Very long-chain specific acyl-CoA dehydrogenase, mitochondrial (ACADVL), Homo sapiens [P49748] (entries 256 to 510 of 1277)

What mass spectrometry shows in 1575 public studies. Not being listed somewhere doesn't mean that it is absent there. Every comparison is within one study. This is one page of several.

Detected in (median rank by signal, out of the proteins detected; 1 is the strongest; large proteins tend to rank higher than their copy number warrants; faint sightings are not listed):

pelvis bone marrow  rank 420 of 5500 (1 study)
colorectal adenoma  rank 410 of 5200 (2 studies, 380 to 450)
MRC-5 cells (Homo sapiens with Simian adenovirus Y25 with Severe acute respiratory syndrome coronavirus 2)  rank 440 of 5900 (1 study)
fibroblasts (Homo sapiens with Murine respirovirus)  rank 490 of 7300 (1 study)
Huh7 cells (Homo sapiens with SARS coronavirus)  rank 460 of 6500 (1 study)
bone marrow  rank 360 of 3800 (2 studies, 320 to 400)
SeAx cells  rank 340 of 3500 (1 study)
22Rv1 cells  rank 420 of 5100 (8 studies, middle half 280 to 810)
choroid plexus organoids  rank 460 of 6300 (1 study)
stool  rank 110 of 370 (1 study)
AC16 cells  rank 480 of 6500 (2 studies, 440 to 520)
vertebra bone marrow  rank 440 of 5400 (1 study)
NALM-6 cells  rank 540 of 8100 (1 study)
subcutaneous adipose tissue  rank 330 of 3100 (4 studies, 190 to 460)
cultured breast cell line  rank 500 of 6900 (1 study)
OKF6/TERT1 cells  rank 380 of 4100 (1 study)
T47D cells  rank 390 of 4300 (8 studies, middle half 230 to 550)
coronary artery endothelial cells  rank 380 of 3900 (4 studies, 180 to 840)
LS174T cells  rank 410 of 4700 (2 studies, 340 to 490)
peripheral blood leukocytes  rank 380 of 4100 (1 study)
SNU-C5 cells (Homo sapiens with Escherichia coli)  rank 580 of 9100 (1 study)
skin fibroblasts  rank 380 of 3900 (10 studies, middle half 340 to 470)
ERα-CALUX cells  rank 420 of 4700 (1 study)
MSTO-211H spheroids  rank 120 of 360 (1 study)
colorectal tumor  rank 390 of 4000 (5 studies, 280 to 700)
gastric tumor tissue  rank 240 of 1500 (1 study)
SK-MEL-28 cells  rank 510 of 7000 (2 studies, 490 to 530)
AC16 cells (Homo sapiens with Severe acute respiratory syndrome coronavirus 2)  rank 400 of 4400 (1 study)
testis  rank 380 of 3900 (2 studies, 260 to 500)
hair shaft  rank 130 of 440 (2 studies, 120 to 140)
iPSC-derived astrocytes (Homo sapiens with JC polyomavirus)  rank 540 of 7600 (1 study)
H292 cells  rank 250 of 1700 (1 study)
CHME3 cells  rank 380 of 3800 (1 study)
DKFZ-BT40 cells  rank 470 of 5600 (1 study)
WI-38 cells  rank 310 of 2500 (1 study)
monocyte-derived macrophages  rank 390 of 3900 (10 studies, middle half 250 to 520)
sonicate fluid  rank 330 of 2700 (1 study)
MIA PaCa-2 cells  rank 450 of 5100 (13 studies, middle half 280 to 590)
cancer cell lines  rank 520 of 6900 (2 studies, 200 to 850)
liver sinusoidal endothelial cells  rank 520 of 6800 (1 study)
proximal colon  rank 250 of 1600 (1 study)
MKN45 cells  rank 310 of 2400 (1 study)
bone marrow stromal stem cells  rank 380 of 3700 (1 study)
internal thoracic artery endothelial cells  rank 350 of 3000 (1 study)
NCH82 cells  rank 320 of 2600 (1 study)
vertebra  rank 480 of 5700 (1 study)
RH36 cells  rank 420 of 4300 (1 study)
hepatic progenitor cells  rank 370 of 3400 (1 study)
urothelial tumor cells  rank 390 of 3700 (1 study)
3D bone model  rank 370 of 3300 (1 study)
bone marrow stromal cells  rank 340 of 2800 (2 studies, 300 to 380)
SNU-C5 cells  rank 580 of 8000 (1 study)
SK-N-SH cells (Homo sapiens with Japanese encephalitis virus)  rank 370 of 3200 (1 study)
MKN cells  rank 310 of 2200 (1 study)
DU145 cells  rank 510 of 6200 (2 studies, 490 to 540)
A549 cells (Homo sapiens with Influenza A virus)  rank 550 of 7100 (4 studies, 330 to 580)
A549 cells  rank 520 of 6200 (32 studies, middle half 380 to 680)
SK-N-SH cells (Homo sapiens with West Nile virus)  rank 370 of 3200 (1 study)
pheochromocytoma cells  rank 400 of 3600 (1 study)
C3A cells  rank 390 of 3400 (1 study)
gingival fibroblasts (Homo sapiens with Human alphaherpesvirus 1)  rank 480 of 5200 (1 study)
rectal cancer  rank 420 of 4000 (1 study)
endothelial cells  rank 440 of 4300 (1 study)
dermal fibroblasts  rank 490 of 5300 (10 studies, middle half 350 to 680)
MV4-11 cells  rank 550 of 6700 (5 studies, 340 to 1200)
BT-549 cells  rank 510 of 5900 (4 studies, 150 to 810)
alveoli  rank 250 of 1400 (1 study)
SK-N-SH cells (Homo sapiens with Severe acute respiratory syndrome coronavirus 2)  rank 460 of 4600 (1 study)
dental pulp stem cells  rank 440 of 4400 (1 study)
NCI-H23 cells  rank 500 of 5400 (2 studies, 190 to 800)
CD8+ T cell clones  rank 360 of 2800 (1 study)
astrocytes  rank 430 of 4000 (3 studies, 210 to 680)
UPMM3 cells  rank 390 of 3200 (1 study)
RT-112 cells  rank 350 of 2600 (1 study)
iPSC-derived astrocytes  rank 570 of 6800 (4 studies, 170 to 870)
A673 cells  rank 530 of 5900 (2 studies, 450 to 610)
cardiac microtissue  rank 400 of 3300 (1 study)
epidermal keratinocytes  rank 380 of 2900 (3 studies, 180 to 500)
Huh7 cells  rank 580 of 7000 (12 studies, middle half 350 to 950)
HaCaT cells (Homo sapiens with Human alphaherpesvirus 1)  rank 530 of 5800 (1 study)
colorectal cancer organoids  rank 470 of 4600 (4 studies, 190 to 1300)
intervertebral disc (Homo sapiens with Mycobacterium tuberculosis)  rank 260 of 1400 (1 study)
SKOV3-IP1 cells  rank 550 of 6300 (1 study)
uterosacral ligament  rank 210 of 870 (1 study)
distal colon  rank 280 of 1600 (1 study)
H226 cells  rank 390 of 3100 (1 study)
THP-1 cells (Homo sapiens with Mycobacterium marinum)  rank 390 of 3100 (1 study)
U2OS cells  rank 490 of 4800 (20 studies, middle half 370 to 650)
ileal surface epithelium  rank 230 of 1100 (1 study)
SGBS preadipocytes  rank 360 of 2600 (1 study)
A549 cells (Homo sapiens with Influenza B virus)  rank 520 of 5300 (1 study)
bronchial epithelial cells  rank 480 of 4600 (2 studies, 250 to 710)
kidney tubules  rank 500 of 5000 (1 study)
HPAF-II cells  rank 370 of 2700 (3 studies, 320 to 540)
HMC3 cells  rank 640 of 8100 (2 studies, 620 to 670)
1321N1 cells  rank 740 of 11000 (1 study)
intrahepatic cholangiocarcinoma cell lines  rank 370 of 2700 (1 study)
C-28/I2 cells  rank 440 of 3800 (1 study)
dental pulp  rank 210 of 870 (1 study)
SW620 cells  rank 510 of 5000 (6 studies, 290 to 900)
TEX cells  rank 590 of 6800 (1 study)
dermis  rank 350 of 2300 (3 studies, 130 to 480)
OCI-AML2 cells  rank 570 of 6100 (1 study)
air-liquid interface bronchial epithelial cultures (Homo sapiens with Rhinovirus C)  rank 320 of 1900 (1 study)
intermediate monocytes  rank 470 of 4100 (1 study)
ascending colon  rank 350 of 2300 (1 study)
CHLA-266 cells  rank 380 of 2700 (1 study)
H1975 cells  rank 400 of 3000 (1 study)
OMM2.3 cells  rank 420 of 3300 (1 study)
ARPE-19 cells  rank 590 of 6600 (2 studies, 230 to 950)
ME-1 cells  rank 560 of 5800 (1 study)
skeletal muscle myotubes  rank 430 of 3400 (2 studies, 220 to 640)
MUTZ-3 cells  rank 480 of 4200 (1 study)
SUIT-2.028 cells  rank 310 of 1700 (1 study)
iPSC-derived macrophages  rank 500 of 4500 (4 studies, 170 to 1300)
iPSC-derived cardiac cells  rank 620 of 6800 (1 study)
iPSC-derived microglia  rank 520 of 4800 (4 studies, 140 to 820)
SK-OV-3 cells  rank 490 of 4400 (4 studies, 260 to 1400)
NCI-H1568 cells  rank 630 of 7200 (1 study)
nasal mucosa  rank 370 of 2400 (2 studies)
bone marrow reticulocytes  rank 310 of 1700 (1 study)
HCA2 fibroblasts  rank 330 of 2000 (1 study)
prostate  rank 380 of 2500 (4 studies, 180 to 660)
fibroblasts (Homo sapiens with human cytomegalovirus)  rank 610 of 6600 (1 study)
HFFF2 cells  rank 620 of 6700 (1 study)
breast lobules  rank 230 of 900 (1 study)
urinary bladder  rank 420 of 3100 (2 studies, 230 to 610)
UMRC-2 cells  rank 370 of 2400 (1 study)
meibomian gland carcinoma cells  rank 470 of 3800 (1 study)
UM-UC-3 cells  rank 490 of 4100 (2 studies, 300 to 690)
THP-1 macrophages  rank 530 of 4800 (9 studies, middle half 390 to 860)
MCF7-TR cells  rank 270 of 1300 (1 study)
lymphoblastoid cells  rank 460 of 3600 (2 studies, 360 to 560)
skull bone marrow  rank 510 of 4300 (1 study)
stem cell-derived cardiomyocyte aggregates  rank 490 of 4000 (1 study)
COR-L24 cells  rank 720 of 8500 (1 study)
metastatic pancreatic ductal adenocarcinoma tumor  rank 650 of 7000 (1 study)
memory T cells  rank 580 of 5500 (1 study)
differentiated neural progenitor cells  rank 600 of 5900 (1 study)
CaOV3 cells  rank 550 of 5000 (1 study)
bone marrow mesenchymal stromal cells  rank 550 of 4800 (2 studies, 500 to 590)
microglia  rank 670 of 7200 (1 study)
SNU-387 cells  rank 620 of 6300 (2 studies, 600 to 650)
HFE cells  rank 320 of 1700 (1 study)
NB1 cells  rank 720 of 8300 (2 studies, 400 to 1000)
MDA-MB-415 cells  rank 500 of 4000 (1 study)
KCNR cells  rank 740 of 8700 (1 study)
DAOY cells  rank 610 of 5900 (2 studies, 500 to 730)
NCI-H2030 cells  rank 600 of 5600 (2 studies, 420 to 780)
pancreatic ductal adenocarcinoma xenograft (Homo sapiens with Mus musculus)  rank 420 of 2800 (1 study)
MCF10A cells  rank 470 of 3400 (11 studies, middle half 390 to 530)
vertebral bone marrow  rank 220 of 760 (1 study)
testicular peritubular cells  rank 410 of 2600 (2 studies, 400 to 430)
myotubes  rank 410 of 2500 (3 studies, 340 to 500)
neuroepithelial stem cells  rank 470 of 3200 (1 study)
appendix  rank 370 of 2000 (1 study)
OCI-AML5 cells  rank 630 of 5900 (1 study)
olfactory mucosa  rank 480 of 3300 (1 study)
MM.1S cells  rank 620 of 5600 (8 studies, middle half 390 to 880)
aortic endothelial cells  rank 650 of 6100 (2 studies, 420 to 880)
iPSC-derived cardiomyocytes  rank 570 of 4600 (8 studies, middle half 300 to 990)
iPSC-derived neural cells  rank 760 of 8300 (1 study)
A549 cells (Homo sapiens with Severe acute respiratory syndrome coronavirus 2)  rank 530 of 4100 (4 studies, 440 to 1000)
CD4+ T cells  rank 600 of 5200 (4 studies, 510 to 750)
mammary gland  rank 260 of 950 (1 study)
platelets  rank 470 of 3100 (7 studies, 370 to 1200)
melanoma  rank 720 of 7300 (3 studies, 460 to 880)
skin organoid epidermis  rank 710 of 7100 (1 study)
A549 cells (Homo sapiens with Simian adenovirus Y25 with Severe acute respiratory syndrome coronavirus 2)  rank 670 of 6400 (1 study)
trophectoderm stem cells  rank 460 of 3000 (1 study)
KM12C cells  rank 700 of 6800 (1 study)
THP-1 cells  rank 560 of 4400 (20 studies, middle half 470 to 890)
nucleus pulposus  rank 240 of 830 (1 study)
brain microvascular endothelial cells  rank 590 of 4900 (5 studies, 520 to 960)
HFFF-TERT fibroblasts (Homo sapiens with Human betaherpesvirus 5)  rank 710 of 7000 (2 studies, 530 to 890)
urothelial cells (Homo sapiens with BK polyomavirus)  rank 740 of 7500 (1 study)
paraganglioma  rank 500 of 3500 (1 study)
HCT116 cells  rank 620 of 5300 (33 studies, middle half 460 to 730)
SCC61 cells  rank 490 of 3300 (1 study)
urothelial cells  rank 740 of 7500 (1 study)
MCF7 cells  rank 560 of 4200 (37 studies, middle half 360 to 980)
lung alveoli  rank 350 of 1700 (1 study)
143B cells  rank 580 of 4500 (1 study)
bone marrow mesenchymal stem cells  rank 640 of 5500 (2 studies, 290 to 1000)
SUM159PT cells  rank 650 of 5600 (6 studies, 440 to 2600)
oral squamous cell carcinoma tissue  rank 360 of 1700 (1 study)
A375R cells  rank 660 of 5600 (1 study)
anterior lens capsule  rank 650 of 5500 (1 study)
bronchial epithelial cells (Homo sapiens with Severe acute respiratory syndrome-related coronavirus)  rank 650 of 5400 (1 study)
hTERT RPE-1 cells  rank 740 of 7100 (3 studies, 510 to 1000)
HPAC cells  rank 430 of 2400 (3 studies, 370 to 630)
HT-29 cells  rank 750 of 7100 (6 studies, 330 to 1500)
EOL-1 cells  rank 680 of 5900 (1 study)
prostate cancer cells  rank 600 of 4500 (4 studies, 220 to 980)
glomeruli  rank 550 of 3800 (2 studies, 450 to 650)
KM12SM cells  rank 730 of 6700 (1 study)
thrombus  rank 370 of 1800 (2 studies, 220 to 520)
Kasumi-1 cells  rank 630 of 5000 (2 studies, 460 to 810)
HepG2 cells  rank 680 of 5800 (21 studies, middle half 370 to 1200)
cardiac endothelial cells  rank 820 of 8400 (1 study)
brainstem  rank 570 of 4000 (1 study)
iPSC-derived neuronal cells  rank 780 of 7600 (1 study)
articular cartilage  rank 560 of 3800 (2 studies, 310 to 810)
451Lu cells  rank 570 of 4000 (1 study)
kidney endothelial cells  rank 840 of 8500 (1 study)
HPNE cells  rank 640 of 4900 (1 study)
trigeminal ganglion  rank 440 of 2300 (1 study)
ABC-1 cells  rank 520 of 3300 (1 study)
RPTEC/TERT1 cells  rank 530 of 3300 (2 studies, 400 to 660)
HLE-B3 cells  rank 620 of 4600 (1 study)
naive T cells  rank 670 of 5400 (1 study)
brain  rank 620 of 4700 (5 studies, 550 to 1200)
ACHN cells  rank 540 of 3400 (1 study)
OV81.2 cells  rank 780 of 7200 (1 study)
induced neurons  rank 700 of 5900 (5 studies, 660 to 1200)
MEL202 R625G-DEG cells  rank 820 of 7900 (1 study)
A1847 cells  rank 610 of 4400 (1 study)
blood outgrowth endothelial cells  rank 840 of 8300 (1 study)
SaOS-2 cells  rank 680 of 5400 (2 studies, 600 to 760)
JJN-3 cells  rank 850 of 8400 (1 study)
OCI-AML3 cells  rank 660 of 5100 (2 studies, 320 to 1000)
bronchial epithelial cells (Homo sapiens with Severe acute respiratory syndrome coronavirus 2)  rank 680 of 5400 (1 study)
SKM-1 cells  rank 720 of 6000 (1 study)
Caco-2 cells (Homo sapiens with Severe acute respiratory syndrome coronavirus 2)  rank 660 of 5100 (4 studies, 260 to 1500)
liver endothelial cells  rank 850 of 8400 (1 study)
articular chondrocytes  rank 790 of 7200 (1 study)
glioblastoma stem cells  rank 500 of 2900 (2 studies, 260 to 740)
myoblasts (Homo sapiens with Zika virus)  rank 530 of 3300 (1 study)
oral squamous cell carcinoma  rank 630 of 4600 (1 study)
MDA-MB-231-LM2 cells  rank 700 of 5600 (1 study)
olfactory bulb  rank 510 of 3000 (2 studies, 470 to 560)
LPS141 cells  rank 760 of 6600 (1 study)
maternal-fetal contact region  rank 320 of 1200 (1 study)
OVCAR-3 cells  rank 800 of 7300 (3 studies, 320 to 870)
H4 cells  rank 670 of 5100 (1 study)
myoblasts  rank 480 of 2700 (2 studies, 390 to 580)
intestine  rank 460 of 2400 (2 studies, 110 to 800)
WM239A cells  rank 800 of 7200 (1 study)
KBM-7 cells  rank 820 of 7500 (1 study)
SW48 cells  rank 550 of 3400 (1 study)
Mast97 cells  rank 880 of 8700 (1 study)
pancreatic stellate cells  rank 500 of 2800 (2 studies, 290 to 700)
blastocyst  rank 720 of 5800 (1 study)
glomerulus  rank 400 of 1800 (5 studies, 220 to 430)
glioblastoma tumor  rank 530 of 3100 (1 study)
synovial fibroblasts  rank 440 of 2200 (3 studies, 230 to 840)
RS4;11 cells  rank 730 of 5800 (1 study)
KM12L4a cells  rank 720 of 5600 (1 study)
monocyte-derived dendritic cells  rank 440 of 2100 (1 study)
HaCaT cells  rank 480 of 2500 (9 studies, middle half 360 to 620)
epidermis  rank 420 of 1900 (5 studies, 160 to 620)
lung microvascular endothelial cells  rank 650 of 4600 (1 study)
MOLM-13 cells  rank 670 of 4800 (4 studies, 460 to 1600)
RKO cells  rank 730 of 5600 (8 studies, middle half 660 to 770)
EBC-1 cells  rank 680 of 5000 (2 studies, 640 to 730)